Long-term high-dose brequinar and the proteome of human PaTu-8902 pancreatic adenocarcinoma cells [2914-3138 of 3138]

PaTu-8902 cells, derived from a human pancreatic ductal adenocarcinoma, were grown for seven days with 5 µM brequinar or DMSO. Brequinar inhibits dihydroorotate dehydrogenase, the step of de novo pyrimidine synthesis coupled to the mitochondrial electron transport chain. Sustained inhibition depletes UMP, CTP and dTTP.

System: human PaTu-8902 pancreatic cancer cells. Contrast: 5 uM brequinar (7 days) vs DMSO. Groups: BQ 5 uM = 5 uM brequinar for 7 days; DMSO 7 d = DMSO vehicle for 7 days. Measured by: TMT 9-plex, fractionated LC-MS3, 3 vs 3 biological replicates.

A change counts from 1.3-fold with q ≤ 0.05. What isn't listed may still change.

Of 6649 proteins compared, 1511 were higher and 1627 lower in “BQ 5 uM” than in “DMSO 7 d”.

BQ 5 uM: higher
gene,name,fold change,same direction in
TMC5,Transmembrane channel-like protein 5,1.3x,3/3
ALDH5A1,"Succinate-semialdehyde dehydrogenase, mitochondrial",1.3x,3/3
WDR1,WD repeat-containing protein 1,1.3x,3/3
API5,Apoptosis inhibitor 5,1.3x,3/3
ACAT1,"Acetyl-CoA acetyltransferase, mitochondrial",1.3x,3/3
LANCL1,Glutathione S-transferase LANCL1,1.3x,3/3
MTAP,S-methyl-5'-thioadenosine phosphorylase,1.3x,3/3
JUP,Junction plakoglobin,1.3x,3/3
TRMT11,tRNA (guanine(10)-N(2))-methyltransferase TRMT11,1.3x,3/3
NFATC2,"Nuclear factor of activated T-cells, cytoplasmic 2",1.3x,3/3
GORASP2,Golgi reassembly-stacking protein 2,1.3x,3/3
PATJ,InaD-like protein,1.3x,3/3
HNRNPU,Heterogeneous nuclear ribonucleoprotein U,1.3x,3/3
MCMBP,Mini-chromosome maintenance complex-binding protein,1.3x,3/3
MCEE,"Methylmalonyl-CoA epimerase, mitochondrial",1.3x,3/3
WDR77,Methylosome protein WDR77,1.3x,3/3
SERPINI1,Neuroserpin,1.3x,3/3
TIMM44,Mitochondrial import inner membrane translocase subunit TIM44,1.3x,3/3
QDPR,Dihydropteridine reductase,1.3x,3/3
ALDH9A1,4-trimethylaminobutyraldehyde dehydrogenase,1.3x,3/3
UBE2J1,Ubiquitin-conjugating enzyme E2 J1,1.3x,3/3
UROD,Uroporphyrinogen decarboxylase,1.3x,3/3
MTFR1,Mitochondrial fission regulator 1,1.3x,3/3
PLA2G15,Lysosomal phospholipase A and acyltransferase,1.3x,3/3
ISOC1,Isochorismatase domain-containing protein 1,1.3x,3/3
LIN9,Protein lin-9 homolog,1.3x,3/3
VMP1,Vacuole membrane protein 1,1.3x,3/3
ACADS,"Short-chain specific acyl-CoA dehydrogenase, mitochondrial",1.3x,3/3
TBCEL,Tubulin-specific chaperone cofactor E-like protein,1.3x,3/3
BCL2L13,Bcl-2-like protein 13,1.3x,3/3
GTF3C4,General transcription factor 3C polypeptide 4,1.3x,3/3
P4HA2,Prolyl 4-hydroxylase subunit alpha-2,1.3x,3/3
EMC3,ER membrane protein complex subunit 3,1.3x,3/3
CCS,Copper chaperone for superoxide dismutase,1.3x,3/3
PPWD1,Peptidylprolyl isomerase domain and WD repeat-containing protein 1,1.3x,3/3
SMS,Spermine synthase,1.3x,3/3
TSEN54,tRNA-splicing endonuclease subunit Sen54,1.3x,3/3
SOAT1,Sterol O-acyltransferase 1,1.3x,3/3
TAF4B,Transcription initiation factor TFIID subunit 4B,1.3x,3/3
TWNK,Twinkle mtDNA helicase,1.3x,3/3
NAPB,Beta-soluble NSF attachment protein,1.3x,3/3
RTN4IP1,"NAD(P)H oxidoreductase RTN4IP1, mitochondrial",1.3x,3/3
NUP88,Nuclear pore complex protein Nup88,1.3x,3/3
ADK,Adenosine kinase,1.3x,3/3
FLYWCH2,FLYWCH family member 2,1.3x,3/3
NUP155,Nuclear pore complex protein Nup155,1.3x,3/3
PHB1,Prohibitin 1,1.3x,3/3
BAIAP2L1,BAR/IMD domain-containing adapter protein 2-like 1,1.3x,3/3
GXYLT1,Glucoside xylosyltransferase 1,1.3x,3/3
CUL1,Cullin-1,1.3x,3/3
PSME3,Proteasome activator complex subunit 3,1.3x,3/3
MED6,Mediator of RNA polymerase II transcription subunit 6,1.3x,3/3
RBM6,RNA-binding protein 6,1.3x,3/3
RALGAPA1,Ral GTPase-activating protein subunit alpha-1,1.3x,3/3
SKP1,S-phase kinase-associated protein 1,1.3x,3/3

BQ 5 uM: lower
gene name,protein name,fold change,same direction in
PPP1R12B,Protein phosphatase 1 regulatory subunit 12B,1.4x,3/3
ACAP2,"Arf-GAP with coiled-coil, ANK repeat and PH domain-containing protein 2",1.4x,3/3
CHM,Rab proteins geranylgeranyltransferase component A 1,1.4x,3/3
SNRPA,U1 small nuclear ribonucleoprotein A,1.4x,3/3
CAP2,Adenylyl cyclase-associated protein 2,1.4x,3/3
OTUD3,OTU domain-containing protein 3,1.4x,3/3
FAM234B,Protein FAM234B,1.4x,3/3
TTI1,TELO2-interacting protein 1 homolog,1.4x,3/3
NUSAP1,Nucleolar and spindle-associated protein 1,1.4x,3/3
B3GNT2,"N-acetyllactosaminide beta-1,3-N-acetylglucosaminyltransferase 2",1.4x,3/3
INO80,Chromatin-remodeling ATPase INO80,1.4x,3/3
TPM3,Tropomyosin alpha-3 chain,1.4x,3/3
PCID2,PCI domain-containing protein 2,1.4x,3/3
SYF2,Pre-mRNA-splicing factor SYF2,1.4x,3/3
HMGN5,High mobility group nucleosome-binding domain-containing protein 5,1.4x,3/3
MDM2,E3 ubiquitin-protein ligase Mdm2,1.3x,3/3
ERI1,3'-5' exoribonuclease 1,1.3x,3/3
ITPRIPL2,"Inositol 1,4,5-trisphosphate receptor-interacting protein-like 2",1.3x,3/3
PMPCB,Mitochondrial-processing peptidase subunit beta,1.3x,3/3
PPP6R1,Serine/threonine-protein phosphatase 6 regulatory subunit 1,1.3x,3/3
AKTIP,AKT-interacting protein,1.3x,3/3
DCTN1,Dynactin subunit 1,1.3x,3/3
COMMD8,COMM domain-containing protein 8,1.3x,3/3
MORF4L1,Mortality factor 4-like protein 1,1.3x,3/3
AP1S1,AP-1 complex subunit sigma-1A,1.3x,3/3
PYCR2,Pyrroline-5-carboxylate reductase 2,1.3x,3/3
PWWP2A,PWWP domain-containing protein 2A,1.3x,3/3
RBFOX2,RNA binding protein fox-1 homolog 2,1.3x,3/3
PHF14,PHD finger protein 14,1.3x,3/3
PEX2,Peroxisome biogenesis factor 2,1.3x,3/3
EFL1,Elongation factor-like GTPase 1,1.3x,3/3
ATF7IP,Activating transcription factor 7-interacting protein 1,1.3x,3/3
STK26,Serine/threonine-protein kinase 26,1.3x,3/3
ALAS1,"5-aminolevulinate synthase, non-specific, mitochondrial",1.3x,3/3
EXO1,Exonuclease 1,1.3x,3/3
PABPC1,Polyadenylate-binding protein 1,1.3x,3/3
TAF1A,TATA box-binding protein-associated factor RNA polymerase I subunit A,1.3x,3/3
NFIX,Nuclear factor 1 X-type,1.3x,3/3
FHOD1,FH1/FH2 domain-containing protein 1,1.3x,3/3
LONP2,"Lon protease homolog 2, peroxisomal",1.3x,3/3
SLC7A5,Large neutral amino acids transporter small subunit 1,1.3x,3/3
HECTD3,E3 ubiquitin-protein ligase HECTD3,1.3x,3/3
LIAS,"Lipoyl synthase, mitochondrial",1.3x,3/3
ZWILCH,Protein zwilch homolog,1.3x,3/3
DLGAP4,Disks large-associated protein 4,1.3x,3/3
VSIG10L,V-set and immunoglobulin domain-containing protein 10-like,1.3x,3/3
AP3S1,AP-3 complex subunit sigma-1,1.3x,3/3
TRMT112,Multifunctional methyltransferase subunit TRM112-like protein,1.3x,3/3
CSNK1G3,Casein kinase I isoform gamma-3,1.3x,3/3
TAF1B,TATA box-binding protein-associated factor RNA polymerase I subunit B,1.3x,3/3
ROCK2,Rho-associated protein kinase 2,1.3x,3/3
POLDIP3,Polymerase delta-interacting protein 3,1.3x,3/3
SYNCRIP,Heterogeneous nuclear ribonucleoprotein Q,1.3x,3/3
SKA3,Spindle and kinetochore-associated protein 3,1.3x,3/3
NOC3L,Nucleolar complex protein 3 homolog,1.3x,3/3
SIPA1L3,Signal-induced proliferation-associated 1-like protein 3,1.3x,3/3
EIF3G,Eukaryotic translation initiation factor 3 subunit G,1.3x,3/3
PREPL,Prolyl endopeptidase-like,1.3x,3/3
CNOT9,CCR4-NOT transcription complex subunit 9,1.3x,3/3
MAP3K2,Mitogen-activated protein kinase kinase kinase 2,1.3x,3/3
SCRIB,Protein scribble homolog,1.3x,3/3
SMARCA4,SWI/SNF-related matrix-associated actin-dependent regulator of chromatin subfamily A member 4,1.3x,3/3
EXOSC10,Exosome complex component 10,1.3x,3/3
SLAIN2,SLAIN motif-containing protein 2,1.3x,3/3
GRN,Progranulin,1.3x,3/3
STRAP,Serine-threonine kinase receptor-associated protein,1.3x,3/3
CBL,E3 ubiquitin-protein ligase CBL,1.3x,3/3
SRSF3,Serine/arginine-rich splicing factor 3,1.3x,3/3
SIX4,Homeobox protein SIX4,1.3x,3/3
WDR24,GATOR2 complex protein WDR24,1.3x,3/3
TMEM9,Proton-transporting V-type ATPase complex assembly regulator TMEM9,1.3x,3/3
DROSHA,Ribonuclease 3,1.3x,3/3
PCBP1,Poly(rC)-binding protein 1,1.3x,3/3
LPCAT1,Lysophosphatidylcholine acyltransferase 1,1.3x,3/3
AP5B1,AP-5 complex subunit beta-1,1.3x,3/3
ZNF281,Zinc finger protein 281,1.3x,3/3
RIOX2,Ribosomal oxygenase 2,1.3x,3/3
VTI1B,Vesicle transport through interaction with t-SNAREs homolog 1B,1.3x,3/3
MYO9B,Unconventional myosin-IXb,1.3x,3/3
F11R,Junctional adhesion molecule A,1.3x,3/3
ZDHHC18,Palmitoyltransferase ZDHHC18,1.3x,3/3
UBR2,E3 ubiquitin-protein ligase UBR2,1.3x,3/3
CCNY,Cyclin-Y,1.3x,3/3
ZNF561,Zinc finger protein 561,1.3x,3/3
PHF8,Histone lysine demethylase PHF8,1.3x,3/3
MTHFD1,"F5H2F4_HUMAN C-1-tetrahydrofolate synthase, cytoplasmic",1.3x,3/3
PPARG,Peroxisome proliferator-activated receptor gamma,1.3x,3/3
PTPN12,Tyrosine-protein phosphatase non-receptor type 12,1.3x,3/3
HOXB6,Homeobox protein Hox-B6,1.3x,3/3
DIAPH1,Protein diaphanous homolog 1,1.3x,3/3
BRD2,Bromodomain-containing protein 2,1.3x,3/3
PARN,Poly(A)-specific ribonuclease PARN,1.3x,3/3
ST13,Hsc70-interacting protein,1.3x,3/3
SUOX,"Sulfite oxidase, mitochondrial",1.3x,3/3
PCBP2,Poly(rC)-binding protein 2,1.3x,3/3
XRN2,5'-3' exoribonuclease 2,1.3x,3/3
CAMSAP1,Calmodulin-regulated spectrin-associated protein 1,1.3x,3/3
SPPL2B,Signal peptide peptidase-like 2B,1.3x,3/3
ADNP,Activity-dependent neuroprotector homeobox protein,1.3x,3/3
DRG1,Developmentally-regulated GTP-binding protein 1,1.3x,3/3
ZCCHC4,rRNA N(6)-adenosine-methyltransferase ZCCHC4,1.3x,3/3
SNX29,Sorting nexin-29,1.3x,3/3
GOLGA3,Golgin subfamily A member 3,1.3x,3/3
MAP3K4,Mitogen-activated protein kinase kinase kinase 4,1.3x,3/3
GTPBP2,GTP-binding protein 2,1.3x,3/3
AGRN,Agrin,1.3x,3/3
REST,RE1-silencing transcription factor,1.3x,3/3
GEMIN6,Gem-associated protein 6,1.3x,3/3
RAB17,Ras-related protein Rab-17,1.3x,3/3
EIF3D,Eukaryotic translation initiation factor 3 subunit D,1.3x,3/3
CSE1L,Exportin-2,1.3x,3/3
MAP2K1,Dual specificity mitogen-activated protein kinase kinase 1,1.3x,3/3
IFFO2,Intermediate filament family orphan 2,1.3x,3/3
MTCL1,Microtubule cross-linking factor 1,1.3x,3/3
NCOA5,Nuclear receptor coactivator 5,1.3x,3/3
ARMC6,Armadillo repeat-containing protein 6,1.3x,3/3
TXN,Thioredoxin,1.3x,3/3
AGPAT2,1-acyl-sn-glycerol-3-phosphate acyltransferase beta,1.3x,3/3
ARHGEF1,Rho guanine nucleotide exchange factor 1,1.3x,3/3
CASP8,Caspase-8,1.3x,3/3
PHLDA2,Pleckstrin homology-like domain family A member 2,1.3x,3/3
CCDC138,Coiled-coil domain-containing protein 138,1.3x,3/3
MAN2A1,Alpha-mannosidase 2,1.3x,3/3
VPS37C,Vacuolar protein sorting-associated protein 37C,1.3x,3/3
IKBKB,Inhibitor of nuclear factor kappa-B kinase subunit beta,1.3x,3/3
TNFRSF21,Tumor necrosis factor receptor superfamily member 21,1.3x,3/3
TNKS,Poly [ADP-ribose] polymerase tankyrase-1,1.3x,3/3
NOL8,Nucleolar protein 8,1.3x,3/3
MTBP,Mdm2-binding protein,1.3x,3/3
RICTOR,Rapamycin-insensitive companion of mTOR,1.3x,3/3
DCTN3,Dynactin subunit 3,1.3x,3/3
SEL1L,Protein sel-1 homolog 1,1.3x,3/3
EIF2B4,Translation initiation factor eIF2B subunit delta,1.3x,3/3
ARID2,AT-rich interactive domain-containing protein 2,1.3x,3/3
PYROXD2,Pyridine nucleotide-disulfide oxidoreductase domain-containing protein 2,1.3x,3/3
ETV6,Transcription factor ETV6,1.3x,3/3
STRBP,Spermatid perinuclear RNA-binding protein,1.3x,3/3
DNLZ,DNL-type zinc finger protein,1.3x,3/3
AARS1,"Alanine--tRNA ligase, cytoplasmic",1.3x,3/3
TRIM16,Tripartite motif-containing protein 16,1.3x,3/3
MTO1,"5-taurinomethyluridine-[tRNA] synthase subunit MTO1, mitochondrial",1.3x,3/3
ZBTB2,Zinc finger and BTB domain-containing protein 2,1.3x,3/3
TRIM44,Tripartite motif-containing protein 44,1.3x,3/3
FIBP,Acidic fibroblast growth factor intracellular-binding protein,1.3x,3/3
DARS1,"Aspartate--tRNA ligase, cytoplasmic",1.3x,3/3
ALDH18A1,Delta-1-pyrroline-5-carboxylate synthase,1.3x,3/3
PRPSAP2,Phosphoribosyl pyrophosphate synthase-associated protein 2,1.3x,3/3
RANBP1,Ran-specific GTPase-activating protein,1.3x,3/3
PPP5C,Serine/threonine-protein phosphatase 5,1.3x,3/3
ACTR1A,Alpha-centractin,1.3x,3/3
GZF1,GDNF-inducible zinc finger protein 1,1.3x,3/3
HAPLN1,Hyaluronan and proteoglycan link protein 1,1.3x,3/3
EEF1G,Elongation factor 1-gamma,1.3x,3/3
ACO1,Cytoplasmic aconitate hydratase,1.3x,3/3
AIMP2,Aminoacyl tRNA synthase complex-interacting multifunctional protein 2,1.3x,3/3
ACTR1B,Beta-centractin,1.3x,3/3
N4BP1,NEDD4-binding protein 1,1.3x,3/3
HIVEP1,Zinc finger protein 40,1.3x,3/3
BRAF,Serine/threonine-protein kinase B-raf,1.3x,3/3
TM9SF2,Transmembrane 9 superfamily member 2,1.3x,3/3
GULP1,PTB domain-containing engulfment adapter protein 1,1.3x,3/3
WDR44,WD repeat-containing protein 44,1.3x,3/3
TULP3,Tubby-related protein 3,1.3x,3/3
PCGF5,Polycomb group RING finger protein 5,1.3x,3/3
FUBP3,Far upstream element-binding protein 3,1.3x,3/3
TRAF7,E3 ubiquitin-protein ligase TRAF7,1.3x,3/3
MGA,MAX gene-associated protein,1.3x,3/3
H2AC18,Histone H2A type 2-A,1.3x,3/3
SRA1,Steroid receptor RNA activator 1,1.3x,3/3
CPSF3,Cleavage and polyadenylation specificity factor subunit 3,1.3x,3/3